GOT2 (Aspartate aminotransferase, mitochondrial), Homo sapiens (entries 1 to 269 of 1347)

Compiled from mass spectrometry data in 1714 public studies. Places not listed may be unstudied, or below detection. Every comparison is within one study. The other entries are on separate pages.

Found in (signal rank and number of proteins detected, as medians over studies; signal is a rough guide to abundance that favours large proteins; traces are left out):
- right ventricle myocardium  rank 11 of 2600 (1 study)
- left ventricle myocardium  rank 18 of 2700 (3 studies, 8 to 210)
- left atrium  rank 30 of 5300 (1 study)
- left ventricle  rank 31 of 5000 (5 studies, 19 to 100)
- temporal cortex  rank 30 of 4800 (2 studies, 19 to 42)
- MDA-MB-435 cells  rank 20 of 2000 (1 study)
- CA1 region of hippocampus  rank 34 of 5300 (1 study)
- entorhinal cortex  rank 34 of 4800 (1 study)
- heart left ventricle  rank 32 of 3100 (5 studies, 22 to 67)
- perirhinal cortex  rank 43 of 4900 (1 study)
- myocardium  rank 33 of 2800 (1 study)
- right atrium  rank 48 of 5200 (2 studies, 29 to 68)
- Purkinje cells  rank 42 of 3400 (1 study)
- occipital artery  rank 48 of 4200 (1 study)
- soleus muscle  rank 52 of 4700 (2 studies, 33 to 70)
- interventricular septum  rank 56 of 5400 (1 study)
- NUGC-4 cells  rank 37 of 2300 (1 study)
- mammary xenograft tumor (Homo sapiens with Mus musculus)  rank 70 of 8100 (1 study)
- MKN45 cells  rank 40 of 2400 (1 study)
- heart  rank 40 of 2400 (6 studies, 32 to 100)
- prostate tumor orthograft (Homo sapiens with Mus musculus)  rank 46 of 3000 (1 study)
- N/TERT-1 keratinocytes  rank 72 of 6900 (1 study)
- hepatocytes  rank 52 of 3500 (7 studies, 40 to 74)
- proximal tubular epithelial cells  rank 70 of 6400 (1 study)
- osteosarcoma cells  rank 75 of 7100 (1 study)
- MKL-1 cells (Homo sapiens with Merkel cell polyomavirus)  rank 57 of 3900 (1 study)
- giant cell tumor of bone cells  rank 77 of 7000 (1 study)
- 2-cell embryo  rank 73 of 6100 (1 study)
- JJN-3 cells  rank 87 of 8400 (1 study)
- NCI-H292 cells  rank 44 of 2000 (1 study)
- LS180 cells  rank 100 of 11000 (1 study)
- primary hepatocytes  rank 70 of 4900 (3 studies, 61 to 110)
- premotor cortex  rank 61 of 3700 (1 study)
- right atrial appendage  rank 64 of 3900 (1 study)
- germinal vesicle oocytes  rank 81 of 6000 (1 study)
- cerebellum  rank 65 of 3700 (5 studies, 44 to 83)
- occipital cortex  rank 69 of 3800 (1 study)
- parietal cortex  rank 69 of 3700 (1 study)
- sensorimotor cortex  rank 65 of 3200 (1 study)
- liver  rank 80 of 4700 (21 studies, middle half 57 to 100)
- Calu-3 cells  rank 100 of 7400 (2 studies, 46 to 160)
- Huh7 cells (Homo sapiens with MERS coronavirus)  rank 100 of 6900 (1 study)
- dentate gyrus  rank 87 of 4900 (1 study)
- LNCaP cells  rank 90 of 5000 (8 studies, middle half 62 to 120)
- brainstem  rank 81 of 4000 (1 study)
- gastric cancer cell lines  rank 110 of 7500 (1 study)
- limbal epithelial stem cells  rank 83 of 4100 (1 study)
- cervical squamous cell carcinoma cells  rank 110 of 6300 (1 study)
- frontal cortex  rank 80 of 3500 (6 studies, 31 to 110)
- MNT-1 cells  rank 100 of 5800 (2 studies, 52 to 150)
- cerebral cortex  rank 93 of 4600 (6 studies, 65 to 540)
- pluripotent stem cells  rank 100 of 5600 (1 study)
- SF188 cells  rank 73 of 2800 (1 study)
- KCNR cells  rank 130 of 8700 (1 study)
- patient-derived glioblastoma cells  rank 89 of 4100 (1 study)
- Merkel cell carcinoma xenograft tumor (Homo sapiens with Mus musculus)  rank 140 of 11000 (1 study)
- PeTa cells  rank 85 of 3700 (1 study)
- blastocyst  rank 110 of 5800 (1 study)
- retinal pigment epithelium  rank 120 of 7100 (1 study)
- SW620 cells  rank 100 of 5000 (6 studies, 50 to 140)
- middle temporal gyrus  rank 81 of 3200 (1 study)
- OECM-1 cells  rank 120 of 6700 (1 study)
- temporal artery  rank 97 of 4200 (1 study)
- EA.hy926 cells  rank 130 of 7900 (2 studies, 120 to 150)
- MDA-MB-415 cells  rank 96 of 4000 (1 study)
- 1411H cells  rank 69 of 2100 (1 study)
- BT12 cells  rank 74 of 2400 (1 study)
- H1792 cells  rank 84 of 2900 (1 study)
- SW1990 cells  rank 130 of 7000 (1 study)
- retina  rank 100 of 4100 (2 studies, 33 to 170)
- hepatocyte spheroids  rank 90 of 3200 (3 studies, 72 to 110)
- cultured breast cell line  rank 130 of 6900 (1 study)
- organotypic epidermis  rank 130 of 6700 (1 study)
- type 1 skeletal muscle fibers  rank 71 of 1900 (1 study)
- MAST109 cells  rank 150 of 8700 (1 study)
- pancreatic islets  rank 110 of 4700 (3 studies, 17 to 250)
- pancreatic cancer cells  rank 130 of 6300 (3 studies, 46 to 1400)
- brain  rank 94 of 3200 (6 studies, 41 to 180)
- cultured cancer cells  rank 150 of 8300 (1 study)
- differentiated neurons  rank 94 of 3200 (1 study)
- hepatocyte-like cells  rank 95 of 3300 (1 study)
- alveolar type 2 epithelial cells  rank 85 of 2600 (1 study)
- LGG275 astrocytoma cells  rank 120 of 5300 (1 study)
- adrenal medulla  rank 83 of 2400 (1 study)
- WaGa cells (Homo sapiens with Merkel cell polyomavirus)  rank 110 of 4200 (1 study)
- T-REx-293 cells  rank 140 of 7100 (2 studies, 140 to 150)
- 293T cells (Homo sapiens with Severe acute respiratory syndrome coronavirus 2)  rank 150 of 7600 (1 study)
- SiHa cells (Homo sapiens with Human papillomavirus type 16)  rank 110 of 3900 (1 study)
- CHLA-266 cells  rank 90 of 2700 (1 study)
- olfactory bulb  rank 96 of 3000 (2 studies, 83 to 110)
- prefrontal cortex  rank 71 of 1600 (3 studies, 41 to 120)
- valve interstitial cells  rank 150 of 7600 (1 study)
- hepatic progenitor cells  rank 100 of 3400 (1 study)
- left atrial appendage  rank 83 of 2200 (1 study)
- gingival epithelial cells  rank 60 of 1100 (1 study)
- imBMEP-A cells  rank 110 of 3500 (1 study)
- liver spheroids  rank 110 of 3700 (2 studies, 88 to 130)
- UPMD2 cells  rank 100 of 3200 (1 study)
- astrocytes (Homo sapiens with Human immunodeficiency virus 1 with Severe acute respiratory syndrome coronavirus 2)  rank 140 of 5600 (1 study)
- Huh7 cells (Homo sapiens with SARS coronavirus)  rank 150 of 6500 (1 study)
- HPB-ALL cells  rank 100 of 3200 (1 study)
- temporal lobe  rank 110 of 3800 (1 study)
- CD4+CCR6+ T cells  rank 130 of 5000 (1 study)
- KYSE-270 cells  rank 170 of 8300 (1 study)
- H460 cells  rank 130 of 4800 (2 studies, 110 to 150)
- colorectal adenoma  rank 140 of 5200 (2 studies)
- Flp-In T-REx 293 cells  rank 170 of 8300 (1 study)
- iPSC-derived neural cells  rank 170 of 8300 (1 study)
- medulloblastoma tumor  rank 170 of 8300 (1 study)
- KARPAS-45 cells  rank 110 of 3400 (1 study)
- kidney tubular epithelial cells  rank 180 of 9200 (1 study)
- kidney tubules  rank 140 of 5000 (1 study)
- hippocampus  rank 120 of 4100 (4 studies, 44 to 180)
- bronchial epithelial cells (Homo sapiens with Severe acute respiratory syndrome-related coronavirus)  rank 140 of 5400 (1 study)
- H1299 cells  rank 160 of 7300 (3 studies, 120 to 680)
- HaCaT cells (Homo sapiens with Human alphaherpesvirus 1)  rank 150 of 5800 (1 study)
- choroid plexus organoids  rank 150 of 6300 (1 study)
- pheochromocytoma cells  rank 120 of 3600 (1 study)
- BLM cells  rank 170 of 7700 (1 study)
- type 2 skeletal muscle fibers  rank 85 of 1900 (1 study)
- paraganglioma  rank 120 of 3500 (1 study)
- SK-N-SH cells  rank 110 of 3300 (1 study)
- VM-Cub-1 cells  rank 97 of 2400 (1 study)
- bronchial epithelial cells (Homo sapiens with Severe acute respiratory syndrome coronavirus 2)  rank 150 of 5400 (1 study)
- bladder cancer cell lines  rank 140 of 4900 (1 study)
- peripheral blood leukocytes  rank 130 of 4100 (1 study)
- TT cells  rank 180 of 8100 (1 study)
- substantia nigra  rank 120 of 3200 (4 studies, 80 to 140)
- amygdala  rank 84 of 1700 (1 study)
- skeletal muscle  rank 94 of 2100 (17 studies, middle half 74 to 110)
- KM12C cells  rank 170 of 6800 (1 study)
- dorsolateral prefrontal cortex  rank 110 of 2800 (1 study)
- motor cortex  rank 110 of 3000 (1 study)
- 92-1 cells  rank 110 of 2900 (1 study)
- DKFZ-BT66 cells  rank 160 of 5700 (1 study)
- midbrain organoids  rank 140 of 4400 (2 studies, 120 to 150)
- SW1463 cells  rank 190 of 8600 (1 study)
- BT-474 cells  rank 160 of 5800 (4 studies, 68 to 190)
- cortical plate  rank 110 of 2600 (1 study)
- CuFi-5 cells  rank 130 of 3700 (1 study)
- U251 cells  rank 160 of 5400 (3 studies, 150 to 220)
- SK-MEL-147 cells  rank 190 of 8000 (1 study)
- KM12SM cells  rank 170 of 6700 (1 study)
- JSQ-3 cells  rank 120 of 3300 (1 study)
- hepatic stellate cells  rank 170 of 6400 (1 study)
- RKO cells  rank 160 of 5200 (9 studies, middle half 150 to 240)
- 293T cells  rank 160 of 5400 (2 studies, 140 to 180)
- patient-derived tumoroids  rank 180 of 6600 (1 study)
- CD4+ CAR-T cells  rank 160 of 5100 (1 study)
- skin tumor  rank 180 of 6500 (1 study)
- SU.86.86 cells  rank 200 of 7900 (1 study)
- BT-20 cells  rank 170 of 6000 (2 studies, 120 to 220)
- iPSC-derived retinal pigment epithelium  rank 190 of 7600 (1 study)
- HEK293A cells  rank 150 of 4400 (1 study)
- induced neurons  rank 170 of 5900 (5 studies, 140 to 1500)
- Mast97 cells  rank 210 of 8700 (1 study)
- astrocytes (Homo sapiens with Severe acute respiratory syndrome coronavirus 2)  rank 170 of 5600 (1 study)
- iPSC-derived cardiomyocytes  rank 160 of 4600 (8 studies, middle half 130 to 210)
- SK-N-BE(2) cells  rank 190 of 6600 (2 studies, 170 to 200)
- brain organoids (Homo sapiens with Oropouche virus)  rank 170 of 5200 (1 study)
- enteroids  rank 180 of 6300 (1 study)
- SaOS-2 cells  rank 170 of 5400 (2 studies, 49 to 290)
- MFM223 and MDA-MB-231 cells  rank 200 of 6900 (1 study)
- liver sinusoidal endothelial cells  rank 190 of 6800 (1 study)
- stem cell-derived cardiomyocyte aggregates  rank 150 of 4000 (1 study)
- OKF6/TERT1 cells  rank 150 of 4100 (1 study)
- neural stem cells  rank 220 of 8400 (2 studies)
- P12-ICHIKAWA cells  rank 140 of 3300 (1 study)
- MIA PaCa-2 cells  rank 170 of 5100 (13 studies, middle half 110 to 190)
- Ewing sarcoma cells  rank 200 of 7300 (1 study)
- bronchial epithelial cells  rank 150 of 3700 (3 studies, 140 to 180)
- RPMI-8226 cells  rank 170 of 4900 (3 studies, 140 to 220)
- Calu-3 cells (Homo sapiens with Severe acute respiratory syndrome coronavirus 2)  rank 210 of 7400 (4 studies, 70 to 270)
- SW48 cells  rank 140 of 3400 (1 study)
- HepG2 cells  rank 190 of 5800 (21 studies, middle half 120 to 270)
- gastric tumor tissue  rank 96 of 1500 (1 study)
- colon goblet cells  rank 200 of 6800 (1 study)
- prostate cancer cells  rank 170 of 4500 (4 studies, 52 to 290)
- NCI-H2030 cells  rank 190 of 5600 (2 studies, 180 to 200)
- SK-MEL-28 cells  rank 210 of 7000 (2 studies, 200 to 220)
- A431 cells  rank 200 of 6200 (4 studies, 110 to 220)
- skeletal muscle fibers  rank 120 of 2200 (7 studies, 68 to 280)
- iPSC-derived podocytes  rank 150 of 3400 (1 study)
- SK-N-SH cells (Homo sapiens with Japanese encephalitis virus)  rank 140 of 3200 (1 study)
- oral squamous cell carcinoma  rank 170 of 4600 (1 study)
- iPSC-derived dopaminergic neurons  rank 240 of 8800 (1 study)
- SW480 cells  rank 200 of 6500 (9 studies, middle half 170 to 320)
- A549-hACE2 cells  rank 210 of 6700 (1 study)
- chronic lymphocytic leukemia cells  rank 160 of 3800 (3 studies, 160 to 350)
- A549 cells (Homo sapiens with Human adenovirus C serotype 5)  rank 190 of 5600 (1 study)
- H4 neuroglioma cells  rank 150 of 3500 (1 study)
- LNCaP AI cells  rank 210 of 6700 (1 study)
- NCI-H1975 cells  rank 190 of 5500 (2 studies, 180 to 200)
- iPSC-derived neurons  rank 210 of 6800 (6 studies, 160 to 300)
- low-grade serous ovarian carcinoma cell lines  rank 190 of 5500 (1 study)
- HFFF2 cells (Homo sapiens with Human betaherpesvirus 5)  rank 220 of 6800 (1 study)
- brainstem organoids  rank 140 of 3000 (1 study)
- SK-N-SH cells (Homo sapiens with West Nile virus)  rank 150 of 3200 (1 study)
- adrenal gland  rank 210 of 6300 (3 studies, 160 to 230)
- cardiac organoids  rank 190 of 5200 (2 studies, 120 to 260)
- oocytes  rank 120 of 1900 (1 study)
- hCMEC/D3 cells  rank 200 of 5500 (2 studies, 150 to 240)
- NB1 cells  rank 240 of 8300 (2 studies, 190 to 290)
- iPSC-derived endothelial cells  rank 220 of 6700 (1 study)
- SCC61 cells  rank 150 of 3300 (1 study)
- OMM2.3 cells  rank 150 of 3300 (1 study)
- C3A cells  rank 160 of 3400 (1 study)
- PSN1 cells  rank 250 of 8900 (1 study)
- pancreatic β-like cell spheroids  rank 130 of 2400 (1 study)
- HCC1937 cells  rank 170 of 4100 (1 study)
- iPSC-derived cardiac cells  rank 220 of 6800 (1 study)
- A549-hACE2 cells (Homo sapiens with Severe acute respiratory syndrome coronavirus 2)  rank 220 of 6700 (1 study)
- SK-N-BE(2) cells (Homo sapiens with Human alphaherpesvirus 3)  rank 200 of 5600 (1 study)
- pericytes  rank 220 of 6500 (1 study)
- Ramos cells  rank 180 of 4500 (5 studies, 100 to 2100)
- A1847 cells  rank 180 of 4400 (1 study)
- DU145 cells  rank 220 of 6200 (2 studies, 180 to 260)
- A431/CCKBR cells  rank 160 of 3500 (1 study)
- mammary epithelial and breast cancer cell lines  rank 180 of 4300 (1 study)
- BPH1 cells  rank 110 of 1600 (1 study)
- HUVEC-CS cells  rank 220 of 5900 (1 study)
- jejunal enteroids  rank 230 of 6700 (1 study)
- glioblastoma tumor  rank 160 of 3100 (1 study)
- H441 cells  rank 250 of 7600 (3 studies, 220 to 430)
- PEER cells  rank 160 of 3400 (1 study)
- LP-1 cells  rank 260 of 8100 (1 study)
- JHOC-5 cells  rank 240 of 6900 (2 studies, 200 to 280)
- HK-2 cells  rank 190 of 4600 (2 studies, 110 to 280)
- induced pluripotent stem cells  rank 240 of 7000 (20 studies, middle half 200 to 380)
- HFE145 cells  rank 140 of 2400 (1 study)
- HBLAK cells  rank 140 of 2400 (1 study)
- HFF-1 cells (Homo sapiens with Human betaherpesvirus 5)  rank 200 of 5100 (1 study)
- PNT1A cells  rank 210 of 5300 (1 study)
- LS1034 cells  rank 260 of 7900 (1 study)
- EBC-1 cells  rank 200 of 5000 (2 studies, 160 to 250)
- SQ20B cells  rank 160 of 3200 (1 study)
- kidney tubulointerstitium  rank 240 of 6800 (1 study)
- SW1710 cells  rank 150 of 2500 (1 study)
- transplanted colon organoids  rank 200 of 4700 (1 study)
- GSC456 glioblastoma stem cells  rank 250 of 7000 (1 study)
- LOUCY cells  rank 180 of 3600 (1 study)
- cholangiocytes  rank 260 of 7500 (1 study)
- intrahepatic cholangiocarcinoma cell lines  rank 150 of 2700 (1 study)
- MOLT-4 cells  rank 220 of 5600 (2 studies, 200 to 240)
- tubulointerstitium  rank 110 of 1300 (1 study)
- Caco-2 cells  rank 200 of 4500 (7 studies, 100 to 590)
- HBEC3-KT cells  rank 200 of 4600 (1 study)
- medulloblastoma  rank 260 of 7700 (2 studies, 170 to 350)
- OCI-Ly1 cells  rank 260 of 7900 (1 study)
- A549 cells (Homo sapiens with Simian adenovirus Y25 with Severe acute respiratory syndrome coronavirus 2)  rank 240 of 6400 (1 study)
- T-ALL cells  rank 260 of 7500 (1 study)
- tumor pericytes  rank 220 of 5600 (1 study)
- iPSC-derived cortical neurons  rank 220 of 5500 (2 studies, 180 to 260)
- glioma stem cells  rank 250 of 7000 (3 studies, 250 to 390)
- iPSC-derived midbrain dopaminergic neurons  rank 250 of 6800 (2 studies, 140 to 360)
- MOLT-16 cells  rank 180 of 3400 (1 study)
- SK-MEL-2 cells  rank 250 of 6600 (1 study)
- hematopoietic stem cells  rank 180 of 3500 (1 study)
- Huh7 cells  rank 250 of 6900 (13 studies, middle half 120 to 400)
- NALM-6 cells  rank 280 of 8100 (1 study)
- HMy2.C1R cells  rank 270 of 7700 (1 study)
- rectal cancer  rank 190 of 4000 (1 study)
- liver metastasis  rank 260 of 7000 (1 study)
- NCI-H838 cells  rank 170 of 3100 (1 study)
- Caco-2 cells (Homo sapiens with Severe acute respiratory syndrome coronavirus 2)  rank 220 of 5100 (4 studies, 180 to 270)
- SH-SY5Y cells  rank 260 of 7100 (16 studies, middle half 210 to 320)
- prostate cancer organoids  rank 260 of 7100 (1 study)
- Huh7 cells (Homo sapiens with Severe acute respiratory syndrome coronavirus 2)  rank 240 of 5900 (2 studies, 120 to 360)
- muscle-tendon tissue  rank 170 of 3000 (1 study)